Title: Proteins extracted by SMA2000 copolymer from mouse liver crude membranes (1 to 243 of 2434)

Crude liver membranes from male C57BL/6J mice fed either a low-fat or a high-fat diet were treated with SMA2000, a 2:1 styrene–maleic acid copolymer. The copolymer inserts into lipid bilayers and cuts out small discs that hold membrane proteins together with their surrounding native lipids, without any detergent. Samples from both diets are combined here to describe what this extraction captures.

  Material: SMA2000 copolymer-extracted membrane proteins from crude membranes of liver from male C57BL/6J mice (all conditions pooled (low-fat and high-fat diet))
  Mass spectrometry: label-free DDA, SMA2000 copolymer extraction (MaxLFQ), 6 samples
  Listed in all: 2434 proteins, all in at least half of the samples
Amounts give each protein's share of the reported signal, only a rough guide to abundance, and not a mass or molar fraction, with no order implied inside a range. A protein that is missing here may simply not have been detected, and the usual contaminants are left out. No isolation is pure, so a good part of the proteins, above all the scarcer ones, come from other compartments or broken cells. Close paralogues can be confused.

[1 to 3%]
  Actin, cytoplasmic 1 (Actb)
  ATP synthase F(1) complex subunit alpha, mitochondrial (Atp5f1a)
  ATP synthase F(1) complex catalytic subunit beta, mitochondrial (Atp5f1b)
  Betaine--homocysteine S-methyltransferase 1 (Bhmt)
  Carbamoyl-phosphate synthase [ammonia], mitochondrial (Cps1)
  Histone H2A type 2-C (H2ac20)
  Histone H2B type 1-F/J/L (H2bc7)
  Histone H4 (H4c1)
  Hemoglobin subunit alpha (Hba)
  Hemoglobin subunit beta-1 (Hbb-b1)
  Microsomal glutathione S-transferase 1 (Mgst1)
  UDP-glucuronosyltransferase 2B17 (Ugt2b17)

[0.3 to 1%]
  3-ketoacyl-CoA thiolase, mitochondrial (Acaa2)
  Long-chain-fatty-acid--CoA ligase 1 (Acsl1)
  Fructose-bisphosphate aldolase B (Aldob)
  Argininosuccinate synthase (Ass1)
  ATP synthase F(1) complex subunit gamma, mitochondrial (Atp5f1c)
  ATP synthase F(0) complex subunit e, mitochondrial (Atp5me)
  ATP synthase F(0) complex subunit f, mitochondrial (Atp5mf)
  ATP synthase F(0) complex subunit g, mitochondrial (Atp5mg)
  ATP synthase peripheral stalk subunit b, mitochondrial (Atp5pb)
  ATP synthase peripheral stalk subunit OSCP, mitochondrial (Atp5po)
  Cytochrome c oxidase subunit 4 isoform 1, mitochondrial (Cox4i1)
  Cytochrome c oxidase subunit 6B1 (Cox6b1)
  Cytochrome c oxidase subunit 6C (Cox6c)
  Cytochrome b5 (Cyb5a)
  NADH-cytochrome b5 reductase 3 (Cyb5r3)
  Cytochrome c1, heme protein, mitochondrial (Cyc1)
  Cytochrome P450 2D26 (Cyp2d26)
  Cytochrome P450 2D9 (Cyp2d9)
  Cytochrome P450 2E1 (Cyp2e1)
  Cytochrome P450 2F2 (Cyp2f2)
  2,4-dienoyl-CoA reductase [(3E)-enoyl-CoA-producing], mitochondrial (Decr1)
  Elongation factor 1-alpha 1 (Eef1a1)
  Fatty acid-binding protein, liver (Fabp1)
  Glutamate dehydrogenase 1, mitochondrial (Glud1)
  Glutathione S-transferase P 1 (Gstp1)
  Histone H1.2 (H1-2)
  Histone H2A.Z (H2az1)
  Histone H3.3C (H3-5)
  Hydroxymethylglutaryl-CoA synthase, mitochondrial (Hmgcs2)
  Cytochrome c oxidase subunit 2 (Mtco2)
  Cytochrome c oxidase subunit NDUFA4 (Ndufa4)
  Pyruvate carboxylase, mitochondrial (Pc)
  Prohibitin-2 (Phb2)
  Retinol dehydrogenase 7 (Rdh7)
  Solute carrier family 25 member 3 (Slc25a3)
  ADP/ATP translocase 2 (Slc25a5)
  Uricase (Uox)
  Cytochrome b-c1 complex subunit 1, mitochondrial (Uqcrc1)
  Cytochrome b-c1 complex subunit 2, mitochondrial (Uqcrc2)

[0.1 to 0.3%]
  Arylacetamide deacetylase (Aadac)
  ATP-binding cassette sub-family D member 3 (Abcd3)
  3-ketoacyl-CoA thiolase B, peroxisomal (Acaa1b)
  Very long-chain specific acyl-CoA dehydrogenase, mitochondrial (Acadvl)
  Acetyl-CoA acetyltransferase, mitochondrial (Acat1)
  Peroxisomal acyl-coenzyme A oxidase 1 (Acox1)
  Long-chain-fatty-acid--CoA ligase 5 (Acsl5)
  Alcohol dehydrogenase 1 (Adh1)
  Adenosylhomocysteinase (Ahcy)
  Apoptosis-inducing factor 1, mitochondrial (Aifm1)
  Estradiol 17 beta-dehydrogenase 5 (Akr1c6)
  Albumin (Alb)
  Aldehyde dehydrogenase 1A1 (Aldh1a1)
  Cytosolic 10-formyltetrahydrofolate dehydrogenase (Aldh1l1)
  Aldehyde dehydrogenase, mitochondrial (Aldh2)
  Aldehyde dehydrogenase family 3 member A2 (Aldh3a2)
  Annexin A5 (Anxa5)
  Annexin A6 (Anxa6)
  Apolipoprotein A-I (Apoa1)
  Arginase-1 (Arg1)
  Argininosuccinate lyase (Asl)
  Sarcoplasmic/endoplasmic reticulum calcium ATPase 2 (Atp2a2)
  ATP synthase F(1) complex subunit delta, mitochondrial (Atp5f1d)
  ATP synthase F(1) complex subunit epsilon, mitochondrial (Atp5f1e)
  ATP synthase F(0) complex subunit j, mitochondrial (Atp5mj)
  ATP synthase F(0) complex subunit k, mitochondrial (Atp5mk)
  ATP synthase peripheral stalk subunit d, mitochondrial (Atp5pd)
  D-beta-hydroxybutyrate dehydrogenase, mitochondrial (Bdh1)
  Carbonic anhydrase 3 (Ca3)
  Calnexin (Canx)
  Catalase (Cat)
  Carboxylesterase 1D (Ces1d)
  Carboxylesterase 3A (Ces3a)
  CDGSH iron-sulfur domain-containing protein 1 (Cisd1)
  Cytochrome c oxidase subunit 5A, mitochondrial (Cox5a)
  Cytochrome c oxidase subunit 5B, mitochondrial (Cox5b)
  Cytochrome c oxidase subunit 7A2, mitochondrial (Cox7a2)
  Cytochrome c oxidase subunit 7C, mitochondrial (Cox7c)
  Carnitine O-palmitoyltransferase 1, liver isoform (Cpt1a)
  Cytochrome b5 type B (Cyb5b)
  Cytochrome c, somatic (Cycs)
  Sterol 26-hydroxylase, mitochondrial (Cyp27a1)
  Cytochrome P450 2C29 (Cyp2c29)
  Cytochrome P450 2C50 (Cyp2c50)
  Cytochrome P450 2D10 (Cyp2d10)
  Acyl-CoA-binding protein (Dbi)
  Dihydrolipoyllysine-residue succinyltransferase component of 2-oxoglutarate dehydrogenase complex, mitochondrial (Dlst)
  Peroxisomal bifunctional enzyme (Ehhadh)
  Epoxide hydrolase 1 (Ephx1)
  Electron transfer flavoprotein-ubiquinone oxidoreductase, mitochondrial (Etfdh)
  Ubiquitin-like FUBI-ribosomal protein eS30 fusion protein (Fau)
  Fructose-1,6-bisphosphatase 1 (Fbp1)
  Flavin-containing monooxygenase 5 (Fmo5)
  Formimidoyltransferase-cyclodeaminase (Ftcd)
  Ferritin light chain 1 (Ftl1)
  Glyceraldehyde-3-phosphate dehydrogenase (Gapdh)
  Glutaryl-CoA dehydrogenase, mitochondrial (Gcdh)
  Glutamine synthetase (Glul)
  Glycine N-methyltransferase (Gnmt)
  Glutathione peroxidase 1 (Gpx1)
  Glutathione S-transferase A3 (Gsta3)
  Glutathione S-transferase Mu 1 (Gstm1)
  L-gulonolactone oxidase (Gulo)
  Histone H1.4 (H1-4)
  Trifunctional enzyme subunit alpha, mitochondrial (Hadha)
  Trifunctional enzyme subunit beta, mitochondrial (Hadhb)
  Heterogeneous nuclear ribonucleoproteins A2/B1 (Hnrnpa2b1)
  11-beta-hydroxysteroid dehydrogenase 1 (Hsd11b1)
  3-hydroxyacyl-CoA dehydrogenase type-2 (Hsd17b10)
  Peroxisomal multifunctional enzyme type 2 (Hsd17b4)
  Heat shock protein HSP 90-beta (Hsp90ab1)
  Endoplasmic reticulum chaperone BiP (Hspa5)
  Heat shock cognate 71 kDa protein (Hspa8)
  60 kDa heat shock protein, mitochondrial (Hspd1)
  L-lactate dehydrogenase A chain (Ldha)
  Leucine-rich repeat-containing protein 59 (Lrrc59)
  Amine oxidase [flavin-containing] B (Maob)
  S-adenosylmethionine synthase isoform type-1 (Mat1a)
  Mitochondrial pyruvate carrier 1 (Mpc1)
  Mitochondrial pyruvate carrier 2 (Mpc2)
  Mitochondrial amidoxime reducing component 2 (Mtarc2)
  N-alpha-acetyltransferase 16, NatA auxiliary subunit (Naa16)
  Protein NDRG2 (Ndrg2)
  NADH dehydrogenase [ubiquinone] 1 alpha subcomplex subunit 13 (Ndufa13)
  NADH dehydrogenase [ubiquinone] 1 alpha subcomplex subunit 8 (Ndufa8)
  NADH dehydrogenase [ubiquinone] 1 alpha subcomplex subunit 9, mitochondrial (Ndufa9)
  NADH dehydrogenase [ubiquinone] 1 beta subcomplex subunit 11, mitochondrial (Ndufb11)
  NADH dehydrogenase [ubiquinone] 1 beta subcomplex subunit 4 (Ndufb4)
  NADH-ubiquinone oxidoreductase 75 kDa subunit, mitochondrial (Ndufs1)
  Protein NipSnap homolog 1 (Nipsnap1)
  Ornithine transcarbamylase, mitochondrial (Otc)
  Protein disulfide-isomerase (P4hb)
  Protein disulfide-isomerase A3 (Pdia3)
  Membrane-associated progesterone receptor component 1 (Pgrmc1)
  Prohibitin 1 (Phb1)
  Serum paraoxonase/lactonase 3 (Pon3)
  Peptidyl-prolyl cis-trans isomerase A (Ppia)
  Peptidyl-prolyl cis-trans isomerase B (Ppib)
  Peroxiredoxin-1 (Prdx1)
  Glycogen phosphorylase, liver form (Pygl)
  Ras-related protein Rab-1A (Rab1a)
  Small ribosomal subunit protein RACK1 (Rack1)
  Receptor expression-enhancing protein 6 (Reep6)
  Large ribosomal subunit protein uL16 (Rpl10)
  Large ribosomal subunit protein uL1 (Rpl10a)
  Large ribosomal subunit protein uL5 (Rpl11)
  Large ribosomal subunit protein uL11 (Rpl12)
  Large ribosomal subunit protein eL13 (Rpl13)
  Large ribosomal subunit protein uL13 (Rpl13a)
  Large ribosomal subunit protein eL14 (Rpl14)
  Large ribosomal subunit protein uL22 (Rpl17)
  Large ribosomal subunit protein eL18 (Rpl18)
  Large ribosomal subunit protein eL19 (Rpl19)
  Large ribosomal subunit protein eL21 (Rpl21)
  Large ribosomal subunit protein eL22 (Rpl22)
  Large ribosomal subunit protein uL14 (Rpl23)
  Large ribosomal subunit protein uL23 (Rpl23a)
  Large ribosomal subunit protein eL24 (Rpl24)
  Large ribosomal subunit protein uL24 (Rpl26)
  Large ribosomal subunit protein eL27 (Rpl27)
  Large ribosomal subunit protein uL15 (Rpl27a)
  Large ribosomal subunit protein eL29 (Rpl29)
  Large ribosomal subunit protein uL3 (Rpl3)
  Large ribosomal subunit protein eL31 (Rpl31)
  Large ribosomal subunit protein uL29 (Rpl35)
  Large ribosomal subunit protein uL4 (Rpl4)
  Large ribosomal subunit protein eL6 (Rpl6)
  Large ribosomal subunit protein uL30 (Rpl7)
  Large ribosomal subunit protein eL8 (Rpl7a)
  Large ribosomal subunit protein uL2 (Rpl8)
  Large ribosomal subunit protein uL10 (Rplp0)
  Dolichyl-diphosphooligosaccharide--protein glycosyltransferase subunit 2 (Rpn2)
  Small ribosomal subunit protein eS10 (Rps10)
  Small ribosomal subunit protein uS17 (Rps11)
  Small ribosomal subunit protein uS15 (Rps13)
  Small ribosomal subunit protein uS11 (Rps14)
  Small ribosomal subunit protein uS19 (Rps15)
  Small ribosomal subunit protein uS8 (Rps15a)
  Small ribosomal subunit protein uS9 (Rps16)
  Small ribosomal subunit protein eS17 (Rps17)
  Small ribosomal subunit protein uS13 (Rps18)
  Small ribosomal subunit protein eS19 (Rps19)
  Small ribosomal subunit protein uS5 (Rps2)
  Small ribosomal subunit protein uS10 (Rps20)
  Small ribosomal subunit protein uS12 (Rps23)
  Small ribosomal subunit protein eS24 (Rps24)
  Small ribosomal subunit protein eS25 (Rps25)
  Small ribosomal subunit protein eS26 (Rps26)
  Ubiquitin-ribosomal protein eS31 fusion protein (Rps27a)
  Small ribosomal subunit protein eS28 (Rps28)
  Small ribosomal subunit protein uS3 (Rps3)
  Small ribosomal subunit protein eS1 (Rps3a)
  Small ribosomal subunit protein eS4 (Rps4x)
  Small ribosomal subunit protein uS7 (Rps5)
  Small ribosomal subunit protein eS6 (Rps6)
  Small ribosomal subunit protein eS7 (Rps7)
  Small ribosomal subunit protein eS8 (Rps8)
  Small ribosomal subunit protein uS4 (Rps9)
  Small ribosomal subunit protein uS2 (Rpsa)
  Ribosome-binding protein 1 (Rrbp1)
  Acyl-CoA desaturase 1 (Scd1)
  Sterol carrier protein 2 (Scp2)
  Succinate dehydrogenase [ubiquinone] flavoprotein subunit, mitochondrial (Sdha)
  Succinate dehydrogenase [ubiquinone] iron-sulfur subunit, mitochondrial (Sdhb)
  Mitochondrial dicarboxylate carrier (Slc25a10)
  Electrogenic aspartate/glutamate antiporter SLC25A13, mitochondrial (Slc25a13)
  Mitochondrial carnitine/acylcarnitine carrier protein (Slc25a20)
  Long-chain fatty acid transport protein 2 (Slc27a2)
  Long-chain fatty acid transport protein 5 (Slc27a5)
  Sorbitol dehydrogenase (Sord)
  Translocon-associated protein subunit delta (Ssr4)
  Thiol S-methyltransferase TMT1B (Tmt1b)
  UDP-glucuronosyltransferase 1A1 (Ugt1a1)
  UDP-glucuronosyltransferase 1A6 (Ugt1a6)
  UDP-glucuronosyltransferase 2A3 (Ugt2a3)
  Cytochrome b-c1 complex subunit 9 (Uqcr10)
  Cytochrome b-c1 complex subunit 7 (Uqcrb)
  Cytochrome b-c1 complex subunit Rieske, mitochondrial (Uqcrfs1)
  Cytochrome b-c1 complex subunit 8 (Uqcrq)
  Transitional endoplasmic reticulum ATPase (Vcp)
  Non-selective voltage-gated ion channel VDAC1 (Vdac1)

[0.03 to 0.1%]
  Fatty acid synthase (Fasn)
  Histone H1.0 (H1-0)
  Homogentisate 1,2-dioxygenase (Hgd)
  NADH dehydrogenase [ubiquinone] 1 subunit C2 (Ndufc2)
  NADH dehydrogenase [ubiquinone] iron-sulfur protein 2, mitochondrial (Ndufs2)
  NADH dehydrogenase [ubiquinone] iron-sulfur protein 4, mitochondrial (Ndufs4)
  NADH dehydrogenase [ubiquinone] flavoprotein 1, mitochondrial (Ndufv1)
  Pyruvate dehydrogenase E1 component subunit beta, mitochondrial (Pdhb)
  NADPH--cytochrome P450 reductase (Por)
  Tubulin beta-4B chain (Tubb4b)
  UDP-glucuronosyltransferase 3A2 (Ugt3a2)

Integral membrane proteins of mitochondria and the endoplasmic reticulum are prominent. These include Mgst1, ATP synthase, cytochrome c oxidase and complex III subunits, Ugt2b17, and cytochromes P450 (Cyp2e1, Cyp2d9, Cyp2d26, Cyp2f2). Histones, hemoglobin and some soluble liver enzymes such as Bhmt and Cps1 are still carried along, so the extract is enriched for membrane proteins rather than pure.